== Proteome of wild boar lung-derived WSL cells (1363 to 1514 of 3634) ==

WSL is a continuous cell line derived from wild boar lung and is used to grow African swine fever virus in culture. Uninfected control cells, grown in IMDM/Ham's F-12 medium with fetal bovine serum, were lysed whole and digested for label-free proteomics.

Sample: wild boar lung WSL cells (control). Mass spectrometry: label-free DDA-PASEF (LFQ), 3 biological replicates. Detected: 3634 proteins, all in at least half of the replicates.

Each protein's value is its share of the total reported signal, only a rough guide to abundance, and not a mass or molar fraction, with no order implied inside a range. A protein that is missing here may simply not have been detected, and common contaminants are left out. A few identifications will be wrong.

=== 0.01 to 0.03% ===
- CTSH (Pro-cathepsin H)
- ENSSSCP00000001583 (ENSSSCG00000001463 proteasome 20S subunit beta 9 - VGNC Symbol VGNC:91911)
- ENSSSCP00000002990 (ENSSSCG00000002771 enhancer of mRNA decapping 4 - VGNC Symbol VGNC:87544)
- ENSSSCP00000003066 (ENSSSCG00000002846 DnaJ heat shock protein family (Hsp40) member A2 - VGNC Symbol VGNC:96621)
- ENSSSCP00000003318 (ENSSSCG00000003064 ETHE1 persulfide dioxygenase - VGNC Symbol VGNC:87805)
- ENSSSCP00000003349 (ENSSSCG00000003093 symplekin - VGNC Symbol VGNC:93658)
- ENSSSCP00000003367 (ENSSSCG00000003111 SUMO1 activating enzyme subunit 1 - VGNC Symbol VGNC:92558)
- ENSSSCP00000003543 (ENSSSCG00000003267 membrane bound O-acyltransferase domain containing 7 - VGNC Symbol VGNC:90059)
- ENSSSCP00000004436 (ENSSSCG00000004103 protein-L-isoaspartate (D-aspartate) O-methyltransferase - VGNC Symbol VGNC:103146)
- ENSSSCP00000005158 (ENSSSCG00000004789 thrombospondin 1 - VGNC Symbol VGNC:93946)
- ENSSSCP00000005407 (ENSSSCG00000005029 RNA transcription translation and transport factor - VGNC Symbol VGNC:92507)
- ENSSSCP00000005741 (ENSSSCG00000005349 glyoxylate and hydroxypyruvate reductase - VGNC Symbol VGNC:88669)
- ENSSSCP00000005995 (ENSSSCG00000005596 actin related protein 2/3 complex subunit 5 like - VGNC Symbol VGNC:85540)
- ENSSSCP00000007110 (ENSSSCG00000006667 bolA family member 1 - VGNC Symbol VGNC:85860)
- ENSSSCP00000007627 (ENSSSCG00000007165 mitochondrial ribosomal protein S26 - VGNC Symbol VGNC:95601)
- ENSSSCP00000008794 (ENSSSCG00000008237 retinol saturase - VGNC Symbol VGNC:92225)
- ENSSSCP00000008916 (ENSSSCG00000008353 WD repeat domain 92 - VGNC Symbol VGNC:94950)
- ENSSSCP00000010461 (ENSSSCG00000009799 diablo IAP-binding mitochondrial protein - VGNC Symbol VGNC:101487)
- ENSSSCP00000011119 (ENSSSCG00000010430 cleavage stimulation factor subunit 2 tau variant - VGNC Symbol VGNC:87051)
- ENSSSCP00000011319 (ENSSSCG00000010625 structural maintenance of chromosomes 3 - VGNC Symbol VGNC:93239)
- ENSSSCP00000011385 (ENSSSCG00000010686 BAG cochaperone 3 - VGNC Symbol VGNC:85745)
- ENSSSCP00000011771 (ENSSSCG00000011036 signal transducing adaptor molecule - VGNC Symbol VGNC:95520)
- ENSSSCP00000012297 (ENSSSCG00000011538 LIM and cysteine rich domains 1 - VGNC Symbol VGNC:89756)
- ENSSSCP00000012365 (ENSSSCG00000011601 LSM3 homolog U6 small nuclear RNA and mRNA degradation associated - NCBI gene (formerly Entrezgene) 100514071)
- ENSSSCP00000012574 (ENSSSCG00000011803 eukaryotic translation initiation factor 4A2 - VGNC Symbol VGNC:87624)
- ENSSSCP00000013044 (ENSSSCG00000012257 monoamine oxidase A - VGNC Symbol VGNC:89975)
- ENSSSCP00000013250 (ENSSSCG00000012452 SH3 domain binding glutamate rich protein like - VGNC Symbol VGNC:92815)
- ENSSSCP00000013895 (ENSSSCG00000013065 asparaginase and isoaspartyl peptidase 1 - VGNC Symbol VGNC:85589)
- ENSSSCP00000014590 (ENSSSCG00000013720 mannosidase alpha class 2B member 1 - VGNC Symbol VGNC:100165)
- ENSSSCP00000014614 (ENSSSCG00000013745 phenylalanyl-tRNA synthetase subunit alpha - VGNC Symbol VGNC:88014)
- ENSSSCP00000014703 (ENSSSCG00000013830 ilvB acetolactate synthase like - VGNC Symbol VGNC:89123)
- ENSSSCP00000014734 (ENSSSCG00000013860 calcium homeostasis endoplasmic reticulum protein - VGNC Symbol VGNC:86639)
- ENSSSCP00000014994 (ENSSSCG00000014101 adaptor related protein complex 3 subunit beta 1 - VGNC Symbol VGNC:85387)
- ENSSSCP00000015167 (ENSSSCG00000014258 isochorismatase domain containing 1 - VGNC Symbol VGNC:99766)
- ENSSSCP00000015769 (ENSSSCG00000014850 signal peptidase complex subunit 2 - HGNC:28962)
- ENSSSCP00000015870 (ENSSSCG00000014948 chromosome 9 C11orf54 homolog - VGNC Symbol VGNC:86087)
- ENSSSCP00000015991 (ENSSSCG00000015067 ZPR1 zinc finger - HGNC:13051)
- ENSSSCP00000016515 (ENSSSCG00000015576 translocated promoter region nuclear basket protein - HGNC:12017)
- ENSSSCP00000016632 (ENSSSCG00000015690 UBX domain protein 4 - VGNC Symbol VGNC:98397)
- ENSSSCP00000016670 (ENSSSCG00000015730 nucleolar protein interacting with the FHA domain of MKI67 - VGNC Symbol VGNC:99725)
- ENSSSCP00000017323 (ENSSSCG00000016349 NADH:ubiquinone oxidoreductase subunit A10 - VGNC Symbol VGNC:96435)
- ENSSSCP00000017531 (ENSSSCG00000016545 coiled-coil-helix-coiled-coil-helix domain containing 3 - NCBI gene (formerly Entrezgene) 414383)
- ENSSSCP00000017920 (ENSSSCG00000016911 Mtr4 exosome RNA helicase - VGNC Symbol VGNC:90470)
- ENSSSCP00000018085 (ENSSSCG00000017069 La ribonucleoprotein 1 translational regulator - VGNC Symbol VGNC:98067)
- ENSSSCP00000018610 (ENSSSCG00000017561 ATP binding cassette subfamily C member 3 - VGNC Symbol VGNC:84957)
- ENSSSCP00000018744 (ENSSSCG00000017690 mitochondrial rRNA methyltransferase 1 - NCBI gene (formerly Entrezgene) 100513493)
- ENSSSCP00000018877 (ENSSSCG00000017817 pre-mRNA processing factor 8 - VGNC Symbol VGNC:91846)
- ENSSSCP00000019408 (ENSSSCG00000026294 glia maturation factor beta - VGNC Symbol VGNC:88509)
- ENSSSCP00000021462 (ENSSSCG00000022107 chromatin target of PRMT1 - VGNC Symbol VGNC:86687)
- ENSSSCP00000021908 (ENSSSCG00000027270 descr. not available)
- ENSSSCP00000022487 (ENSSSCG00000026981 mitochondrial ribosomal protein S6 - VGNC Symbol VGNC:90399)
- ENSSSCP00000023452 (ENSSSCG00000023400 zinc finger protein 598 E3 ubiquitin ligase - VGNC Symbol VGNC:95272)
- ENSSSCP00000024266 (ENSSSCG00000029544 RAB2B member RAS onco family - VGNC Symbol VGNC:98253)
- ENSSSCP00000024546 (ENSSSCG00000026990 family with sequence similarity 162 member A - VGNC Symbol VGNC:87918)
- ENSSSCP00000025435 (ENSSSCG00000020737 zinc ribbon domain containing 2 - VGNC Symbol VGNC:96606)
- ENSSSCP00000026048 (ENSSSCG00000021628 transmembrane protein 70 - VGNC Symbol VGNC:94204)
- ENSSSCP00000026291 (ENSSSCG00000006263 ATPase H+ transporting V1 subunit H - VGNC Symbol VGNC:85677)
- ENSSSCP00000026826 (ENSSSCG00000021250 FKBP prolyl isomerase 9 - VGNC Symbol VGNC:88151)
- ENSSSCP00000026875 (ENSSSCG00000000382 SWI/SNF related matrix associated actin dependent regulator of chromatin subfamily c member 2 - VGNC Symbol VGNC:93232)
- ENSSSCP00000027191 (ENSSSCG00000025638 ubiquitin conjugating enzyme E2 Z - VGNC Symbol VGNC:98395)
- ENSSSCP00000028070 (ENSSSCG00000021145 adaptor related protein complex 1 subunit sigma 1 - VGNC Symbol VGNC:97032)
- ENSSSCP00000029596 (ENSSSCG00000012811 VHL binding protein 1 - NCBI gene (formerly Entrezgene) 100514622)
- ENSSSCP00000033354 (ENSSSCG00000016049 3-hydroxyisobutyryl-CoA hydrolase - VGNC Symbol VGNC:96343)
- ENSSSCP00000033503 (ENSSSCG00000009233 glycerol-3-phosphate acyltransferase 3 - VGNC Symbol VGNC:88572)
- ENSSSCP00000034106 (ENSSSCG00000038079 caseinolytic mitochondrial matrix peptidase proteolytic subunit - VGNC Symbol VGNC:86777)
- ENSSSCP00000034438 (ENSSSCG00000011676 of 1 Hsap:ATPase Na+/K+ transporting subunit beta 3 - HGNC:806)
- ENSSSCP00000035363 (ENSSSCG00000031115 CD70 molecule - VGNC Symbol VGNC:86426)
- ENSSSCP00000036224 (ENSSSCG00000032583 serine and arginine rich splicing factor 5 - VGNC Symbol VGNC:93476)
- ENSSSCP00000036490 (ENSSSCG00000034898 myeloid derived growth factor - VGNC Symbol VGNC:90506)
- ENSSSCP00000037158 (ENSSSCG00000015555 laminin subunit gamma 1 - VGNC Symbol VGNC:89624)
- ENSSSCP00000037248 (ENSSSCG00000039656 ras homolog family member G - VGNC Symbol VGNC:92289)
- ENSSSCP00000037253 (ENSSSCG00000009942 D-amino acid oxidase - VGNC Symbol VGNC:87155)
- ENSSSCP00000037571 (ENSSSCG00000031152 descr. not available)
- ENSSSCP00000037700 (ENSSSCG00000017877 ankyrin repeat and FYVE domain containing 1 - VGNC Symbol VGNC:85314)
- ENSSSCP00000037896 (ENSSSCG00000039587 of 1 Hsap:methyltransferase like 7A - HGNC:24550)
- ENSSSCP00000038212 (ENSSSCG00000011762 actin like 6A - VGNC Symbol VGNC:85042)
- ENSSSCP00000038369 (ENSSSCG00000034814 MRT4 homolog ribosome maturation factor - VGNC Symbol VGNC:90405)
- ENSSSCP00000038548 (ENSSSCG00000036679 sorbin and SH3 domain containing 2 - VGNC Symbol VGNC:96030)
- ENSSSCP00000038583 (ENSSSCG00000025455 RAS like proto-onco B - VGNC Symbol VGNC:96529)
- ENSSSCP00000039075 (ENSSSCG00000031636 factor interacting with PAPOLA and CPSF1 - VGNC Symbol VGNC:98930)
- ENSSSCP00000039241 (ENSSSCG00000003288 HSPA (Hsp70) binding protein 1 - VGNC Symbol VGNC:96782)
- ENSSSCP00000039531 (ENSSSCG00000010185 polypeptide N-acetylgalactosaminyltransferase 2 - VGNC Symbol VGNC:88334)
- ENSSSCP00000040831 (ENSSSCG00000000697 chromodomain helicase DNA binding protein 4 - VGNC Symbol VGNC:99707)
- ENSSSCP00000041504 (ENSSSCG00000002009 phosphoenolpyruvate carboxykinase 2 mitochondrial - VGNC Symbol VGNC:91223)
- ENSSSCP00000041668 (ENSSSCG00000040296 enoyl-CoA hydratase and 3-hydroxyacyl CoA dehydrogenase - VGNC Symbol VGNC:87600)
- ENSSSCP00000042294 (ENSSSCG00000002447 cleavage and polyadenylation specific factor 2 - VGNC Symbol VGNC:86959)
- ENSSSCP00000043087 (ENSSSCG00000008701 LDL receptor related protein associated protein 1 - VGNC Symbol VGNC:89823)
- ENSSSCP00000043201 (ENSSSCG00000011720 muscleblind like splicing regulator 1 - VGNC Symbol VGNC:90054)
- ENSSSCP00000043365 (ENSSSCG00000010509 phosphoinositide-3-kinase adaptor protein 1 - VGNC Symbol VGNC:91435)
- ENSSSCP00000043700 (ENSSSCG00000009422 TSC22 domain family member 1 - VGNC Symbol VGNC:94481)
- ENSSSCP00000043836 (ENSSSCG00000011233 dynein cytoplasmic 1 light intermediate chain 1 - VGNC Symbol VGNC:87497)
- ENSSSCP00000044103 (ENSSSCG00000033653 of 2 Hsap:U2 small nuclear RNA auxiliary factor 1 - HGNC:12453)
- ENSSSCP00000044187 (ENSSSCG00000006475 IQ motif containing GTPase activating protein 3 - VGNC Symbol VGNC:89193)
- ENSSSCP00000044234 (ENSSSCG00000013249 cytoskeleton associated protein 5 - VGNC Symbol VGNC:86717)
- ENSSSCP00000044447 (ENSSSCG00000020915 prolyl 4-hydroxylase subunit alpha 2 - VGNC Symbol VGNC:91133)
- ENSSSCP00000045169 (ENSSSCG00000016893 NADH:ubiquinone oxidoreductase subunit S4 - VGNC Symbol VGNC:90652)
- ENSSSCP00000045253 (ENSSSCG00000031882 polyribonucleotide nucleotidyltransferase 1 - VGNC Symbol VGNC:91612)
- ENSSSCP00000045344 (ENSSSCG00000006074 serine/threonine kinase 3 - VGNC Symbol VGNC:98347)
- ENSSSCP00000045820 (ENSSSCG00000013878 6-phosphogluconolactonase - VGNC Symbol VGNC:91352)
- ENSSSCP00000047109 (ENSSSCG00000033190 aquaporin 1 (Colton blood group) - NCBI gene (formerly Entrezgene) 407773)
- ENSSSCP00000048352 (ENSSSCG00000015823 of 1 Hsap:RAB11 family interacting protein 1 - HGNC:30265)
- ENSSSCP00000049041 (ENSSSCG00000013062 metastasis associated 1 family member 2 - VGNC Symbol VGNC:90435)
- ENSSSCP00000049527 (ENSSSCG00000035852 casein kinase 1 delta - VGNC Symbol VGNC:97948)
- ENSSSCP00000049733 (ENSSSCG00000035364 of 1 Hsap:novel protein VKORC1 and PRSS53 readthrough)
- ENSSSCP00000052481 (ENSSSCG00000039843 importin 9 - VGNC Symbol VGNC:95913)
- ENSSSCP00000053198 (ENSSSCG00000011250 acetyl-CoA acyltransferase 1 - VGNC Symbol VGNC:84995)
- ENSSSCP00000054186 (ENSSSCG00000038718 adhesion regulating molecule 1 - HGNC:15759)
- ENSSSCP00000055681 (ENSSSCG00000008008 STIP1 homology and U-box containing protein 1 - VGNC Symbol VGNC:93583)
- ENSSSCP00000055912 (ENSSSCG00000029097 regulator of chromosome condensation 1 - VGNC Symbol VGNC:92175)
- ENSSSCP00000056623 (ENSSSCG00000013072 fatty acid desaturase 2 - VGNC Symbol VGNC:87876)
- ENSSSCP00000057159 (ENSSSCG00000005846 negative elongation factor complex member B - VGNC Symbol VGNC:90681)
- ENSSSCP00000057851 (ENSSSCG00000000530 FYVE RhoGEF and PH domain containing 4 - VGNC Symbol VGNC:88097)
- ENSSSCP00000057984 (ENSSSCG00000015784 acyl-CoA synthetase long chain family member 1 - VGNC Symbol VGNC:96294)
- ENSSSCP00000058320 (ENSSSCG00000000050 alpha-N-acetylgalactosaminidase - VGNC Symbol VGNC:90569)
- ENSSSCP00000058405 (ENSSSCG00000039659 translocase of inner mitochondrial membrane 10 - HGNC:11814)
- ENSSSCP00000059494 (ENSSSCG00000008136 RAN binding protein 2 - HGNC:9848)
- ENSSSCP00000060135 (ENSSSCG00000032269 LIM domain and actin binding 1 - VGNC Symbol VGNC:98070)
- ENSSSCP00000060292 (ENSSSCG00000026863 FERM ARH/RhoGEF and pleckstrin domain protein 1 - VGNC Symbol VGNC:88012)
- ENSSSCP00000060620 (ENSSSCG00000015428 pseudouridine synthase 7 - HGNC:26033)
- ENSSSCP00000060918 (ENSSSCG00000015115 Cbl proto-onco - VGNC Symbol VGNC:86222)
- ENSSSCP00000062359 (ENSSSCG00000040887 terminal nucleotidyltransferase 4B - VGNC Symbol VGNC:98649)
- ENSSSCP00000062603 (ENSSSCG00000044700 descr. not available)
- ENSSSCP00000063136 (ENSSSCG00000038203 endothelial differentiation related factor 1 - VGNC Symbol VGNC:87547)
- ENSSSCP00000064650 (ENSSSCG00000017783 of 1 Hsap:myosin XVIIIA - HGNC:31104)
- ENSSSCP00000064722 (ENSSSCG00000016824 retinoic acid induced 14 - VGNC Symbol VGNC:92068)
- ENSSSCP00000064924 (ENSSSCG00000027278 ADP ribosylation factor like GTPase 6 - VGNC Symbol VGNC:85524)
- ENSSSCP00000065385 (ENSSSCG00000011963 translocase of outer mitochondrial membrane 70 - VGNC Symbol VGNC:94307)
- ENSSSCP00000065780 (ENSSSCG00000010834 MIA SH3 domain ER export factor 3 - HGNC:24008)
- ENSSSCP00000065948 (ENSSSCG00000011113 nudix hydrolase 5 - VGNC Symbol VGNC:96458)
- ENSSSCP00000066271 (ENSSSCG00000006816 adenosylhomocysteinase like 1 - VGNC Symbol VGNC:97873)
- ENSSSCP00000066690 (ENSSSCG00000008747 non-SMC condensin I complex subunit G - VGNC Symbol VGNC:90599)
- ENSSSCP00000066777 (ENSSSCG00000035812 anti-Mullerian hormone - NCBI gene (formerly Entrezgene) 397578)
- ENSSSCP00000067524 (ENSSSCG00000006032 ER membrane protein complex subunit 2 - VGNC Symbol VGNC:87670)
- ENSSSCP00000068110 (ENSSSCG00000038493 prefoldin subunit 1 - VGNC Symbol VGNC:91332)
- ENSSSCP00000068388 (ENSSSCG00000003648 MYC binding protein - NCBI gene (formerly Entrezgene) 100513990)
- ENSSSCP00000068464 (ENSSSCG00000036257 eukaryotic translation elongation factor 1 epsilon 1 - NCBI gene (formerly Entrezgene) 100155141)
- ENSSSCP00000068990 (ENSSSCG00000032141 deoxyuridine triphosphatase - HGNC:3078)
- ENSSSCP00000069199 (ENSSSCG00000021353 thioredoxin related transmembrane protein 4 - VGNC Symbol VGNC:96072)
- ENSSSCP00000070840 (ENSSSCG00000005467 hydroxysteroid dehydrogenase like 2 - VGNC Symbol VGNC:88992)
- ENSSSCP00000071706 (ENSSSCG00000011813 prolyl 3-hydroxylase 2 - VGNC Symbol VGNC:91130)
- ENSSSCP00000071808 (ENSSSCG00000010470 insulin degrading enzyme - VGNC Symbol VGNC:89025)
- ENSSSCP00000072440 (ENSSSCG00000026644 DEAD-box helicase 46 - VGNC Symbol VGNC:87223)
- ENSSSCP00000072473 (ENSSSCG00000015056 RNA exonuclease 2 - VGNC Symbol VGNC:92228)
- ENSSSCP00000073278 (ENSSSCG00000039243 CD81 molecule - VGNC Symbol VGNC:86431)
- ENSSSCP00000073289 (ENSSSCG00000024578 pleckstrin homology like domain family B member 1 - VGNC Symbol VGNC:91398)
- ENSSSCP00000073540 (ENSSSCG00000008629 Rho associated coiled-coil containing protein kinase 2 - HGNC:10252)
- ENSSSCP00000074247 (ENSSSCG00000007942 heme oxygenase 2 - VGNC Symbol VGNC:88912)
- ENSSSCP00000074250 (ENSSSCG00000023983 alkylglycerone phosphate synthase - VGNC Symbol VGNC:96267)
- MT-CO1 (Cytochrome c oxidase subunit 1)
- NPC2 (NPC intracellular cholesterol transporter 2)
- RAB34 (Ras-related protein Rab-34)
- RAE1 (mRNA export factor)